# Proteome of Staphylococcus aureus USA300 after overnight culture in Todd Hewitt broth (rows 1–170 of 1360)

Whole-cell proteins were measured from the methicillin-resistant S. aureus strain USA300 JE2 grown overnight in Todd Hewitt broth with erythromycin. The strain carries a transposon insertion in sdrE, a surface adhesin gene that is not expected to affect core physiology, so it serves as a wild-type-like control.

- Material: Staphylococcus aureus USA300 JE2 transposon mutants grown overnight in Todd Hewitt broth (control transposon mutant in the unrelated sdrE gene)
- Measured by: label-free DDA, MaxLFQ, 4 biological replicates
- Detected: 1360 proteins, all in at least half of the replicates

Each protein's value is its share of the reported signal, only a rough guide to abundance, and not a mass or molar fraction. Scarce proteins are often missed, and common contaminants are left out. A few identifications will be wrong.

{"gene_name": "tuf", "description": "Elongation factor Tu", "abundance (%)": 4.3}
{"gene_name": "asp23", "description": "Alkaline shock protein 23", "abundance (%)": 3.9}
{"gene_name": "SAUSA300_1685", "description": "UPF0478 protein SAUSA300_1685", "abundance (%)": 2.3}
{"gene_name": "SAUSA300_0618", "description": "ABC transporter, substrate-binding protein", "abundance (%)": 1.8}
{"gene_name": "ahpC", "description": "Alkyl hydroperoxide reductase C", "abundance (%)": 1.6}
{"gene_name": "dnaK", "description": "Chaperone protein DnaK", "abundance (%)": 1.6}
{"gene_name": "eno", "description": "Enolase", "abundance (%)": 1.6}
{"gene_name": "katA", "description": "Catalase", "abundance (%)": 1.4}
{"gene_name": "cysK", "description": "Cysteine synthase", "abundance (%)": 1.4}
{"gene_name": "tsf", "description": "Elongation factor Ts", "abundance (%)": 1.3}
{"gene_name": "rocA", "description": "1-pyrroline-5-carboxylate dehydrogenase", "abundance (%)": 1.2}
{"gene_name": "gap", "description": "Glyceraldehyde-3-phosphate dehydrogenase", "abundance (%)": 1.1}
{"gene_name": "rpsA", "description": "30S ribosomal protein S1", "abundance (%)": 1.1}
{"gene_name": "hup", "description": "DNA-binding protein HU", "abundance (%)": 1}
{"gene_name": "sucC", "description": "Succinate--CoA ligase [ADP-forming] subunit beta", "abundance (%)": 0.92}
{"gene_name": "pyk", "description": "Pyruvate kinase", "abundance (%)": 0.88}
{"gene_name": "clpC", "description": "ATP-dependent Clp protease ATP-binding subunit ClpC", "abundance (%)": 0.85}
{"gene_name": "acnA", "description": "Aconitate hydratase", "abundance (%)": 0.84}
{"gene_name": "groEL", "description": "Chaperonin GroEL", "abundance (%)": 0.84}
{"gene_name": "SAUSA300_1656", "description": "Putative universal stress protein SAUSA300_1656", "abundance (%)": 0.83}
{"gene_name": "fusA", "description": "Elongation factor G", "abundance (%)": 0.83}
{"gene_name": "rocD", "description": "Ornithine aminotransferase", "abundance (%)": 0.8}
{"gene_name": "SAUSA300_0372", "description": "Putative lipoprotein", "abundance (%)": 0.78}
{"gene_name": "fda", "description": "Fructose-bisphosphate aldolase class 1", "abundance (%)": 0.74}
{"gene_name": "SAUSA300_1684", "description": "Maebl", "abundance (%)": 0.67}
{"gene_name": "ftsZ", "description": "Cell division protein FtsZ", "abundance (%)": 0.64}
{"gene_name": "guaB", "description": "Inosine-5'-monophosphate dehydrogenase", "abundance (%)": 0.63}
{"gene_name": "SAUSA300_2418", "description": "Alkyl hydroperoxide reductase AhpD", "abundance (%)": 0.6}
{"gene_name": "aldA", "description": "Putative aldehyde dehydrogenase AldA", "abundance (%)": 0.58}
{"gene_name": "fhs", "description": "Formate--tetrahydrofolate ligase", "abundance (%)": 0.57}
{"gene_name": "lpdA", "description": "Dihydrolipoyl dehydrogenase", "abundance (%)": 0.57}
{"gene_name": "tpiA", "description": "Triosephosphate isomerase", "abundance (%)": 0.56}
{"gene_name": "SAUSA300_0995", "description": "Dihydrolipoamide acetyltransferase component of pyruvate dehydrogenase complex", "abundance (%)": 0.53}
{"gene_name": "SAUSA300_0871", "description": "Uncharacterized protein SAUSA300_0871", "abundance (%)": 0.53}
{"gene_name": "hchA", "description": "Protein/nucleic acid deglycase HchA", "abundance (%)": 0.51}
{"gene_name": "sucD", "description": "Succinate--CoA ligase", "abundance (%)": 0.51}
{"gene_name": "odhB", "description": "Dihydrolipoyllysine-residue succinyltransferase component of 2-oxoglutarate dehydrogenase complex", "abundance (%)": 0.5}
{"gene_name": "pdhA", "description": "Pyruvate dehydrogenase E1 component, alpha subunit", "abundance (%)": 0.5}
{"gene_name": "SAUSA300_1804", "description": "Glucosamine-6-phosphate isomerase", "abundance (%)": 0.49}
{"gene_name": "SAUSA300_2076", "description": "Putative aldehyde dehydrogenase", "abundance (%)": 0.48}
{"gene_name": "icd", "description": "Isocitrate dehydrogenase", "abundance (%)": 0.48}
{"gene_name": "ebpS", "description": "Elastin-binding protein EbpS", "abundance (%)": 0.48}
{"gene_name": "pgk", "description": "Phosphoglycerate kinase", "abundance (%)": 0.46}
{"gene_name": "rpsC", "description": "Small ribosomal subunit protein uS3", "abundance (%)": 0.45}
{"gene_name": "rpsD", "description": "Small ribosomal subunit protein uS4", "abundance (%)": 0.44}
{"gene_name": "SAUSA300_2132", "description": "UPF0457 protein SAUSA300_2132", "abundance (%)": 0.44}
{"gene_name": "pdhB", "description": "Pyruvate dehydrogenase E1 component, beta subunit", "abundance (%)": 0.43}
{"gene_name": "tkt", "description": "Transketolase", "abundance (%)": 0.42}
{"gene_name": "rpoC", "description": "DNA-directed RNA polymerase subunit beta'", "abundance (%)": 0.42}
{"gene_name": "floA", "description": "Flotillin-like protein FloA", "abundance (%)": 0.41}
{"gene_name": "SAUSA300_1909", "description": "Thioredoxin family protein", "abundance (%)": 0.41}
{"gene_name": "SAUSA300_2254", "description": "Putative 2-hydroxyacid dehydrogenase SAUSA300_2254", "abundance (%)": 0.41}
{"gene_name": "folD", "description": "Bifunctional protein FolD", "abundance (%)": 0.41}
{"gene_name": "SAUSA300_2518", "description": "Uncharacterized hydrolase SAUSA300_2518", "abundance (%)": 0.4}
{"gene_name": "spoVG", "description": "Putative septation protein SpoVG", "abundance (%)": 0.39}
{"gene_name": "glnA", "description": "Glutamine synthetase", "abundance (%)": 0.39}
{"gene_name": "SAUSA300_0693", "description": "Putative lipoprotein", "abundance (%)": 0.38}
{"gene_name": "glmS", "description": "Glutamine--fructose-6-phosphate aminotransferase [isomerizing]", "abundance (%)": 0.37}
{"gene_name": "atpD", "description": "ATP synthase subunit beta", "abundance (%)": 0.36}
{"gene_name": "pgi", "description": "Glucose-6-phosphate isomerase", "abundance (%)": 0.36}
{"gene_name": "rpoB", "description": "DNA-directed RNA polymerase subunit beta", "abundance (%)": 0.35}
{"gene_name": "clpB", "description": "Chaperone protein ClpB", "abundance (%)": 0.35}
{"gene_name": "SAUSA300_0535", "description": "Putative pyridoxal phosphate-dependent acyltransferase", "abundance (%)": 0.34}
{"gene_name": "SAUSA300_0555", "description": "3-hexulose-6-phosphate synthase", "abundance (%)": 0.34}
{"gene_name": "clpL", "description": "ATP-dependent Clp protease ATP-binding subunit ClpL", "abundance (%)": 0.34}
{"gene_name": "acsA", "description": "Acetyl-coenzyme A synthetase", "abundance (%)": 0.33}
{"gene_name": "HMPREF0776_0237", "description": "Alkaline shock response membrane anchor protein AmaP", "abundance (%)": 0.33}
{"gene_name": "mqo", "description": "Probable malate:quinone oxidoreductase", "abundance (%)": 0.33}
{"gene_name": "rpsE", "description": "Small ribosomal subunit protein uS5", "abundance (%)": 0.32}
{"gene_name": "SAUSA300_0385", "description": "General stress protein 17M-like domain-containing protein", "abundance (%)": 0.32}
{"gene_name": "sarA", "description": "Transcriptional regulator SarA", "abundance (%)": 0.32}
{"gene_name": "pepF", "description": "Oligoendopeptidase F", "abundance (%)": 0.32}
{"gene_name": "gudB", "description": "Glutamate dehydrogenase", "abundance (%)": 0.31}
{"gene_name": "hpf", "description": "Ribosome hibernation promotion factor", "abundance (%)": 0.31}
{"gene_name": "gpmA", "description": "2,3-bisphosphoglycerate-dependent phosphoglycerate mutase", "abundance (%)": 0.31}
{"gene_name": "ahpF", "description": "Alkyl hydroperoxide reductase, subunit F", "abundance (%)": 0.3}
{"gene_name": "tig", "description": "Trigger factor", "abundance (%)": 0.29}
{"gene_name": "SAUSA300_1698", "description": "YtxH domain-containing protein", "abundance (%)": 0.29}
{"gene_name": "gcvPB", "description": "Probable glycine dehydrogenase (decarboxylating) subunit 2", "abundance (%)": 0.29}
{"gene_name": "SAUSA300_0916", "description": "Putative phosphoesterase SAUSA300_0916", "abundance (%)": 0.28}
{"gene_name": "codY", "description": "Global transcriptional regulator CodY", "abundance (%)": 0.28}
{"gene_name": "odhA", "description": "2-oxoglutarate dehydrogenase E1 component", "abundance (%)": 0.28}
{"gene_name": "glpD", "description": "Aerobic glycerol-3-phosphate dehydrogenase", "abundance (%)": 0.27}
{"gene_name": "gnd", "description": "6-phosphogluconate dehydrogenase, decarboxylating", "abundance (%)": 0.27}
{"gene_name": "sdhA", "description": "Succinate dehydrogenase, flavoprotein subunit", "abundance (%)": 0.27}
{"gene_name": "SAUSA300_2143", "description": "DUF2273 domain-containing protein", "abundance (%)": 0.26}
{"gene_name": "pdxS", "description": "Pyridoxal 5'-phosphate synthase subunit PdxS", "abundance (%)": 0.26}
{"gene_name": "SAUSA300_2258", "description": "Putative formate dehydrogenase SAUSA300_2258", "abundance (%)": 0.26}
{"gene_name": "infB", "description": "Translation initiation factor IF-2", "abundance (%)": 0.25}
{"gene_name": "atpA", "description": "ATP synthase subunit alpha", "abundance (%)": 0.25}
{"gene_name": "ackA", "description": "Acetate kinase", "abundance (%)": 0.25}
{"gene_name": "gltA", "description": "Citrate synthase", "abundance (%)": 0.24}
{"gene_name": "ftsH", "description": "ATP-dependent zinc metalloprotease FtsH", "abundance (%)": 0.24}
{"gene_name": "rpsB", "description": "Small ribosomal subunit protein uS2", "abundance (%)": 0.24}
{"gene_name": "SAUSA300_1725", "description": "Transaldolase", "abundance (%)": 0.24}
{"gene_name": "fumC", "description": "Fumarate hydratase class II", "abundance (%)": 0.23}
{"gene_name": "trxB", "description": "Thioredoxin reductase", "abundance (%)": 0.23}
{"gene_name": "rpmD", "description": "Large ribosomal subunit protein uL30", "abundance (%)": 0.23}
{"gene_name": "traP", "description": "Signal transduction protein TRAP", "abundance (%)": 0.23}
{"gene_name": "ezrA", "description": "Septation ring formation regulator EzrA", "abundance (%)": 0.23}
{"gene_name": "secA1", "description": "Protein translocase subunit SecA 1", "abundance (%)": 0.22}
{"gene_name": "fba", "description": "Fructose bisphosphate aldolase", "abundance (%)": 0.22}
{"gene_name": "ppaC", "description": "Probable manganese-dependent inorganic pyrophosphatase", "abundance (%)": 0.22}
{"gene_name": "glyQS", "description": "Glycine--tRNA ligase", "abundance (%)": 0.22}
{"gene_name": "rplB", "description": "Large ribosomal subunit protein uL2", "abundance (%)": 0.22}
{"gene_name": "SAUSA300_0816", "description": "UPF0337 protein SAUSA300_0816", "abundance (%)": 0.21}
{"gene_name": "ftsA", "description": "Cell division protein FtsA", "abundance (%)": 0.21}
{"gene_name": "atl", "description": "Autolysin", "abundance (%)": 0.21}
{"gene_name": "SAUSA300_2315", "description": "Uncharacterized lipoprotein SAUSA300_2315", "abundance (%)": 0.21}
{"gene_name": "gatB", "description": "Aspartyl/glutamyl-tRNA(Asn/Gln) amidotransferase subunit B", "abundance (%)": 0.21}
{"gene_name": "rpoA", "description": "DNA-directed RNA polymerase subunit alpha", "abundance (%)": 0.21}
{"gene_name": "SAUSA300_0844", "description": "Type II NADH:quinone oxidoreductase", "abundance (%)": 0.2}
{"gene_name": "SAUSA300_1070", "description": "Acetyltransferase, GNAT family", "abundance (%)": 0.2}
{"gene_name": "rpsM", "description": "Small ribosomal subunit protein uS13", "abundance (%)": 0.2}
{"gene_name": "pckA", "description": "Phosphoenolpyruvate carboxykinase (ATP)", "abundance (%)": 0.2}
{"gene_name": "rplM", "description": "Large ribosomal subunit protein uL13", "abundance (%)": 0.2}
{"gene_name": "ptsI", "description": "Phosphoenolpyruvate-protein phosphotransferase", "abundance (%)": 0.19}
{"gene_name": "sodA", "description": "Superoxide dismutase [Mn/Fe] 1", "abundance (%)": 0.19}
{"gene_name": "guaA", "description": "GMP synthase [glutamine-hydrolyzing]", "abundance (%)": 0.19}
{"gene_name": "rplF", "description": "Large ribosomal subunit protein uL6", "abundance (%)": 0.19}
{"gene_name": "SAUSA300_0173", "description": "DUF4242 domain-containing protein", "abundance (%)": 0.19}
{"gene_name": "SAUSA300_0453", "description": "Nucleoid-associated protein SAUSA300_0453", "abundance (%)": 0.19}
{"gene_name": "gcvPA", "description": "Probable glycine dehydrogenase (decarboxylating) subunit 1", "abundance (%)": 0.19}
{"gene_name": "frr", "description": "Ribosome-recycling factor", "abundance (%)": 0.19}
{"gene_name": "dnaN", "description": "Beta sliding clamp", "abundance (%)": 0.18}
{"gene_name": "rpsG", "description": "Small ribosomal subunit protein uS7", "abundance (%)": 0.18}
{"gene_name": "gltX", "description": "Glutamate--tRNA ligase", "abundance (%)": 0.18}
{"gene_name": "rplA", "description": "Large ribosomal subunit protein uL1", "abundance (%)": 0.18}
{"gene_name": "rpsF", "description": "Small ribosomal subunit protein bS6", "abundance (%)": 0.18}
{"gene_name": "pdp", "description": "Pyrimidine-nucleoside phosphorylase", "abundance (%)": 0.18}
{"gene_name": "ndk", "description": "Nucleoside diphosphate kinase", "abundance (%)": 0.18}
{"gene_name": "pyc", "description": "Pyruvate carboxylase", "abundance (%)": 0.18}
{"gene_name": "SAUSA300_2147", "description": "Alcohol dehydrogenase, zinc-containing", "abundance (%)": 0.18}
{"gene_name": "lysS", "description": "Lysine--tRNA ligase", "abundance (%)": 0.17}
{"gene_name": "sdhB", "description": "Succinate dehydrogenase, iron-sulfur protein", "abundance (%)": 0.17}
{"gene_name": "menB", "description": "1,4-dihydroxy-2-naphthoyl-CoA synthase", "abundance (%)": 0.17}
{"gene_name": "SAUSA300_1902", "description": "Uncharacterized protein SAUSA300_1902", "abundance (%)": 0.17}
{"gene_name": "thrS", "description": "Threonine--tRNA ligase", "abundance (%)": 0.17}
{"gene_name": "rplR", "description": "Large ribosomal subunit protein uL18", "abundance (%)": 0.16}
{"gene_name": "rplE", "description": "Large ribosomal subunit protein uL5", "abundance (%)": 0.16}
{"gene_name": "ccpA", "description": "Catabolite control protein A", "abundance (%)": 0.16}
{"gene_name": "prsA", "description": "Foldase protein PrsA", "abundance (%)": 0.16}
{"gene_name": "cidC", "description": "Pyruvate oxidase", "abundance (%)": 0.16}
{"gene_name": "ftnA", "description": "Bacterial non-heme ferritin", "abundance (%)": 0.16}
{"gene_name": "SAUSA300_0383", "description": "DNA-binding protein", "abundance (%)": 0.16}
{"gene_name": "sufC", "description": "FeS assembly ATPase SufC", "abundance (%)": 0.16}
{"gene_name": "rplY", "description": "Large ribosomal subunit protein bL25", "abundance (%)": 0.16}
{"gene_name": "ldh2", "description": "L-lactate dehydrogenase 2", "abundance (%)": 0.15}
{"gene_name": "SAUSA300_2251", "description": "Dehydrogenase family protein", "abundance (%)": 0.15}
{"gene_name": "glmM", "description": "Phosphoglucosamine mutase", "abundance (%)": 0.15}
{"gene_name": "SAUSA300_1697", "description": "Putative dipeptidase SAUSA300_1697", "abundance (%)": 0.15}
{"gene_name": "rpsL", "description": "Small ribosomal subunit protein uS12", "abundance (%)": 0.15}
{"gene_name": "clpP", "description": "ATP-dependent Clp protease proteolytic subunit", "abundance (%)": 0.15}
{"gene_name": "agrA", "description": "Accessory protein regulator protein A", "abundance (%)": 0.14}
{"gene_name": "upp", "description": "Uracil phosphoribosyltransferase", "abundance (%)": 0.14}
{"gene_name": "rplU", "description": "Large ribosomal subunit protein bL21", "abundance (%)": 0.14}
{"gene_name": "SAUSA300_2097", "description": "NAD(P)-binding domain-containing protein", "abundance (%)": 0.14}
{"gene_name": "ptsH", "description": "Phosphocarrier protein HPr", "abundance (%)": 0.14}
{"gene_name": "cdr", "description": "Coenzyme A disulfide reductase", "abundance (%)": 0.14}
{"gene_name": "serS", "description": "Serine--tRNA ligase", "abundance (%)": 0.14}
{"gene_name": "deoC", "description": "Deoxyribose-phosphate aldolase", "abundance (%)": 0.14}
{"gene_name": "pnp", "description": "Polyribonucleotide nucleotidyltransferase", "abundance (%)": 0.14}
{"gene_name": "SAUSA300_0688", "description": "Oxidoreductase, aldo/keto reductase family", "abundance (%)": 0.14}
{"gene_name": "mecA", "description": "Penicillin-binding protein 2", "abundance (%)": 0.14}
{"gene_name": "ilvE", "description": "Branched-chain-amino-acid aminotransferase", "abundance (%)": 0.13}
{"gene_name": "rpsS", "description": "Small ribosomal subunit protein uS19", "abundance (%)": 0.13}
{"gene_name": "SAUSA300_1674", "description": "Putative serine protease HtrA", "abundance (%)": 0.13}
{"gene_name": "gatA", "description": "Glutamyl-tRNA(Gln) amidotransferase subunit A", "abundance (%)": 0.13}
{"gene_name": "clfA", "description": "Clumping factor A", "abundance (%)": 0.13}
{"gene_name": "SAUSA300_2275", "description": "Oxidoreductase, short chain dehydrogenase/reductase family", "abundance (%)": 0.13}

Elongation factors Tu and Ts, glycolytic enzymes such as enolase and GAPDH, and the chaperones DnaK and GroEL rank near the top, as is typical of a bacterial cell. The alkaline shock protein Asp23 and the oxidative stress enzymes AhpC and catalase are also among the most abundant. Values are each protein's share of the summed signal of the measured proteins, not absolute amounts.